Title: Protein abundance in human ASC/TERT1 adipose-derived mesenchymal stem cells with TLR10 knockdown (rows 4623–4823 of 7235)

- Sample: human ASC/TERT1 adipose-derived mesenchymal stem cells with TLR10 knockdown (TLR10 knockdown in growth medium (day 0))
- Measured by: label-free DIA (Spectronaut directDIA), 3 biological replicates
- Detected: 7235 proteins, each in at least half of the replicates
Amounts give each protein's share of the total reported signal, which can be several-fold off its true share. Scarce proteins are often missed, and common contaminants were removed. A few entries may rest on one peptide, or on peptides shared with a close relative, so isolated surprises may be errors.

rank,gene,protein_name,share (ppm)
4623,SYNPO2,Synaptopodin-2,10
4624,MANBA,Beta-mannosidase,10
4625,ABCD1,ATP-binding cassette sub-family D member 1,10
4626,TOR1B,Torsin-1B,10
4627,RTKN,Rhotekin,10
4628,TES,Testin,10
4629,ARHGEF12,Rho guanine nucleotide exchange factor 12,10
4630,CDC42EP1,Cdc42 effector protein 1,10
4631,PHRF1,PHD and RING finger domain-containing protein 1,10
4632,CSMD2,CUB and sushi domain-containing protein 2,10
4633,PEX19,Peroxisomal biogenesis factor 19,10
4634,RPS6KB2,Ribosomal protein S6 kinase beta-2,10
4635,SLC30A5,Proton-coupled zinc antiporter SLC30A5,10
4636,CNOT6L,CCR4-NOT transcription complex subunit 6-like,10
4637,APOBEC3C,DNA dC->dU-editing enzyme APOBEC-3C,10
4638,KIDINS220,Kinase D-interacting substrate of 220 kDa,10
4639,TNFAIP8,Tumor necrosis factor alpha-induced protein 8,10
4640,NAAA,N-acylethanolamine-hydrolyzing acid amidase,10
4641,MED18,Mediator of RNA polymerase II transcription subunit 18,10
4642,FGFR1,Fibroblast growth factor receptor 1,10
4643,RTN4IP1,"NAD(P)H oxidoreductase RTN4IP1, mitochondrial",10
4644,EVI2B,Protein EVI2B,10
4645,GORASP1,Golgi reassembly-stacking protein 1,10
4646,BNIP2,BCL2/adenovirus E1B 19 kDa protein-interacting protein 2,10
4647,ELP4,Elongator complex protein 4,10
4648,SFXN2,Sideroflexin-2,10
4649,SQLE,Squalene monooxygenase,10
4650,VANGL1,Vang-like protein 1,10
4651,CEP57,Centrosomal protein of 57 kDa,10
4652,A2ML1,Alpha-2-macroglobulin-like protein 1,10
4653,MRPL54,Large ribosomal subunit protein mL54,10
4654,BSDC1,BSD domain-containing protein 1,10
4655,SPNS1,Protein spinster homolog 1,10
4656,CGN,Cingulin,10
4657,ADGRA2,Adhesion G protein-coupled receptor A2,10
4658,SMARCAL1,SWI/SNF-related matrix-associated actin-dependent regulator of chromatin subfamily A-like protein 1,10
4659,RGS22,Regulator of G-protein signaling 22,10
4660,SYNE3,Nesprin-3,10
4661,ATG4B,Cysteine protease ATG4B,10
4662,NAGPA,N-acetylglucosamine-1-phosphodiester alpha-N-acetylglucosaminidase,10
4663,TRMT61A,tRNA (adenine(58)-N(1))-methyltransferase catalytic subunit TRMT61A,10
4664,PHLDA2,Pleckstrin homology-like domain family A member 2,10
4665,ITM2B,Integral membrane protein 2B,10
4666,SAV1,Protein salvador homolog 1,10
4667,UBR5,E3 ubiquitin-protein ligase UBR5,10
4668,CASTOR1,Cytosolic arginine sensor for mTORC1 subunit 1,10
4669,ZNF280C,Zinc finger protein 280C,10
4670,SENP8,Sentrin-specific protease 8,10
4671,TAMM41,"Phosphatidate cytidylyltransferase, mitochondrial",10
4672,VWA8,von Willebrand factor A domain-containing protein 8,10
4673,KIF3A,Kinesin-like protein KIF3A,10
4674,ITPR2,"Inositol 1,4,5-trisphosphate-gated calcium channel ITPR2",10
4675,C5orf22,UPF0489 protein C5orf22,10
4676,NUB1,NEDD8 ultimate buster 1,10
4677,TIGAR,"Fructose-2,6-bisphosphatase TIGAR",10
4678,POLR3D,DNA-directed RNA polymerase III subunit RPC4,10
4679,ARFIP2,Arfaptin-2,10
4680,MED9,Mediator of RNA polymerase II transcription subunit 9,10
4681,EBAG9,Receptor-binding cancer antigen expressed on SiSo cells,10
4682,KDM1A,Lysine-specific histone demethylase 1A,10
4683,DENND4C,DENN domain-containing protein 4C,10
4684,TIMM10B,Mitochondrial import inner membrane translocase subunit Tim10 B,10
4685,METTL16,RNA N(6)-adenosine-methyltransferase METTL16,10
4686,SLC38A9,Neutral amino acid transporter 9,10
4687,NOMO1,BOS complex subunit NOMO1,10
4688,LRWD1,Leucine-rich repeat and WD repeat-containing protein 1,10
4689,NRBP2,Nuclear receptor-binding protein 2,10
4690,RETSAT,"All-trans-retinol 13,14-reductase",10
4691,RPP40,Ribonuclease P protein subunit p40,10
4692,REXO4,RNA exonuclease 4,10
4693,CUEDC1,CUE domain-containing protein 1,10
4694,ARNT,Aryl hydrocarbon receptor nuclear translocator,10
4695,RASA2,Ras GTPase-activating protein 2,10
4696,POLR3K,DNA-directed RNA polymerase III subunit RPC10,10
4697,FBXL18,F-box/LRR-repeat protein 18,10
4698,QRSL1,"Glutamyl-tRNA(Gln) amidotransferase subunit A, mitochondrial",10
4699,POLR2H,"DNA-directed RNA polymerases I, II, and III subunit RPABC3",10
4700,DCUN1D2,DCN1-like protein 2,10
4701,WDR37,WD repeat-containing protein 37,10
4702,POLR3A,DNA-directed RNA polymerase III subunit RPC1,10
4703,ALDH4A1,"Delta-1-pyrroline-5-carboxylate dehydrogenase, mitochondrial",10
4704,WDR19,WD repeat-containing protein 19,10
4705,NRF1,Nuclear respiratory factor 1,10
4706,MRPS30,Large ribosomal subunit protein mL65,10
4707,HDDC3,"Guanosine-3',5'-bis(diphosphate) 3'-pyrophosphohydrolase MESH1",10
4708,HPF1,Histone PARylation factor 1,10
4709,TEX2,Testis-expressed protein 2,10
4710,SPTBN5,"Spectrin beta chain, non-erythrocytic 5",10
4711,TRMT5,tRNA (guanine(37)-N(1))-methyltransferase,10
4712,MSH3,DNA mismatch repair protein Msh3,10
4713,TRAF2,TNF receptor-associated factor 2,10
4714,GIGYF1,GRB10-interacting GYF protein 1,10
4715,MAPK13,Mitogen-activated protein kinase 13,10
4716,WDR20,WD repeat-containing protein 20,10
4717,MNAT1,CDK-activating kinase assembly factor MAT1,10
4718,VPS53,Vacuolar protein sorting-associated protein 53 homolog,10
4719,PIK3R2,Phosphatidylinositol 3-kinase regulatory subunit beta,10
4720,NRP2,Neuropilin-2,10
4721,CDC26,Anaphase-promoting complex subunit CDC26,10
4722,COA7,Cytochrome c oxidase assembly factor 7,10
4723,XAB2,Pre-mRNA-splicing factor SYF1,10
4724,ORMDL1,ORM1-like protein 1,10
4725,XPNPEP3,Xaa-Pro aminopeptidase 3,10
4726,KHNYN,Protein KHNYN,9.9
4727,SERINC1,Serine incorporator 1,9.9
4728,PNISR,Arginine/serine-rich protein PNISR,9.9
4729,F8A1,40-kDa huntingtin-associated protein,9.9
4730,CTU1,Cytoplasmic tRNA 2-thiolation protein 1,9.9
4731,GPAT4,Glycerol-3-phosphate acyltransferase 4,9.9
4732,C2CD5,C2 domain-containing protein 5,9.9
4733,BORCS5,BLOC-1-related complex subunit 5,9.9
4734,SP140L,Nuclear body protein SP140-like protein,9.9
4735,TBC1D24,TBC1 domain family member 24,9.9
4736,MAEA,E3 ubiquitin-protein transferase MAEA,9.9
4737,PTCD1,"Pentatricopeptide repeat-containing protein 1, mitochondrial",9.9
4738,TDP2,Tyrosyl-DNA phosphodiesterase 2,9.9
4739,GOSR2,Golgi SNAP receptor complex member 2,9.9
4740,TRIM3,Tripartite motif-containing protein 3,9.9
4741,RBM7,RNA-binding protein 7,9.9
4742,ATF7,Cyclic AMP-dependent transcription factor ATF-7,9.9
4743,SEMA7A,Semaphorin-7A,9.9
4744,SPATA13,Spermatogenesis-associated protein 13,9.9
4745,ABCA9,ATP-binding cassette sub-family A member 9,9.9
4746,COMMD2,COMM domain-containing protein 2,9.9
4747,VPS13C,Intermembrane lipid transfer protein VPS13C,9.9
4748,DYRK1A,Dual specificity tyrosine-phosphorylation-regulated kinase 1A,9.9
4749,DNMT1,DNA (cytosine-5)-methyltransferase 1,9.9
4750,ZFP36L1,mRNA decay activator protein ZFP36L1,9.9
4751,FYN,Tyrosine-protein kinase Fyn,9.9
4752,MROH1,Maestro heat-like repeat-containing protein family member 1,9.9
4753,RRAD,GTP-binding protein RAD,9.9
4754,EMP3,Epithelial membrane protein 3,9.8
4755,KDM5A,Lysine-specific demethylase 5A,9.8
4756,ASCC1,Activating signal cointegrator 1 complex subunit 1,9.8
4757,CBX6,Chromobox protein homolog 6,9.8
4758,MTX3,Metaxin-3,9.8
4759,TRAM1,Translocating chain-associated membrane protein 1,9.8
4760,TAOK1,Serine/threonine-protein kinase TAO1,9.8
4761,TRUB1,Pseudouridylate synthase TRUB1,9.8
4762,ATRN,Attractin,9.8
4763,CASP8,Caspase-8,9.8
4764,NAA30,N-alpha-acetyltransferase 30,9.8
4765,INTS13,Integrator complex subunit 13,9.8
4766,UMAD1,UBAP1-MVB12-associated (UMA)-domain containing protein 1,9.8
4767,SNX24,Sorting nexin-24,9.8
4768,ALKBH3,Alpha-ketoglutarate-dependent dioxygenase alkB homolog 3,9.8
4769,STBD1,Starch-binding domain-containing protein 1,9.8
4770,LTBP2,Latent-transforming growth factor beta-binding protein 2,9.8
4771,PPP2R5B,Serine/threonine-protein phosphatase 2A 56 kDa regulatory subunit beta isoform,9.8
4772,PLA2G4A,Cytosolic phospholipase A2,9.8
4773,SH3BP4,SH3 domain-binding protein 4,9.8
4774,RAB28,Ras-related protein Rab-28,9.8
4775,RNASEH2A,Ribonuclease H2 subunit A,9.8
4776,GPS2,G protein pathway suppressor 2,9.7
4777,ANGPTL2,Angiopoietin-related protein 2,9.7
4778,PBRM1,Protein polybromo-1,9.7
4779,SNX30,Sorting nexin-30,9.7
4780,CCDC174,Coiled-coil domain-containing protein 174,9.7
4781,LOXL4,Lysyl oxidase homolog 4,9.7
4782,MED16,Mediator of RNA polymerase II transcription subunit 16,9.7
4783,NSMCE1,Non-structural maintenance of chromosomes element 1 homolog,9.7
4784,KANSL1L,KAT8 regulatory NSL complex subunit 1-like protein,9.7
4785,ZNF148,Zinc finger protein 148,9.7
4786,MRPL51,Large ribosomal subunit protein mL51,9.7
4787,FDX1,"Adrenodoxin, mitochondrial",9.7
4788,MRM3,"rRNA methyltransferase 3, mitochondrial",9.7
4789,NPR2,Atrial natriuretic peptide receptor 2,9.7
4790,ROR1,Inactive tyrosine-protein kinase transmembrane receptor ROR1,9.7
4791,RNASET2,Ribonuclease T2,9.6
4792,PPM1B,Protein phosphatase 1B,9.6
4793,WIZ,Protein Wiz,9.6
4794,ANKRD28,Serine/threonine-protein phosphatase 6 regulatory ankyrin repeat subunit A,9.6
4795,TTI1,TELO2-interacting protein 1 homolog,9.6
4796,MTMR3,"Phosphatidylinositol-3,5-bisphosphate 3-phosphatase MTMR3",9.6
4797,BCL9L,B-cell CLL/lymphoma 9-like protein,9.6
4798,SHARPIN,Sharpin,9.6
4799,YJU2,Splicing factor YJU2,9.6
4800,OGFOD1,Prolyl 3-hydroxylase OGFOD1,9.6
4801,LRRC57,Leucine-rich repeat-containing protein 57,9.6
4802,MGMT,Methylated-DNA--protein-cysteine methyltransferase,9.6
4803,NELFCD,Negative elongation factor C/D,9.6
4804,CCND1,G1/S-specific cyclin-D1,9.6
4805,NOP53,Ribosome biogenesis protein NOP53,9.6
4806,LAMTOR5,Ragulator complex protein LAMTOR5,9.5
4807,HVCN1,Voltage-gated hydrogen channel 1,9.5
4808,CCDC90B,"Coiled-coil domain-containing protein 90B, mitochondrial",9.5
4809,BRAF,Serine/threonine-protein kinase B-raf,9.5
4810,HSPA12A,Heat shock 70 kDa protein 12A,9.5
4811,CCDC91,Coiled-coil domain-containing protein 91,9.5
4812,POLD4,DNA polymerase delta subunit 4,9.5
4813,BCKDK,Branched-chain alpha-ketoacid dehydrogenase kinase,9.5
4814,ITGA11,Integrin alpha-11,9.5
4815,COX11,"Cytochrome c oxidase assembly protein COX11, mitochondrial",9.5
4816,RNF31,E3 ubiquitin-protein ligase RNF31,9.5
4817,NUDT12,NAD-capped RNA hydrolase NUDT12,9.5
4818,MAP3K2,Mitogen-activated protein kinase kinase kinase 2,9.5
4819,EEF1AKMT2,EEF1A lysine methyltransferase 2,9.5
4820,PRRC2B,Protein PRRC2B,9.5
4821,MBD1,Methyl-CpG-binding domain protein 1,9.5
4822,POMGNT2,"Protein O-linked-mannose beta-1,4-N-acetylglucosaminyltransferase 2",9.5
4823,PTGES,Prostaglandin E synthase,9.5